Protein tyrosine phosphatase non-receptor type 23 (PTPN23), Gallus gallus

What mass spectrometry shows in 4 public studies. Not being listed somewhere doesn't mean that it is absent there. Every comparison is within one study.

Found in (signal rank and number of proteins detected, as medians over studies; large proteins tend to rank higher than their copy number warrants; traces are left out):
- DT40 cells | no. 1200 of 4100 (1 study)
- embryonic fibroblasts | no. 1100 of 2300 (1 study)
- brain | no. 2100 of 6300 (1 study)
- liver | no. 2800 of 5300 (1 study)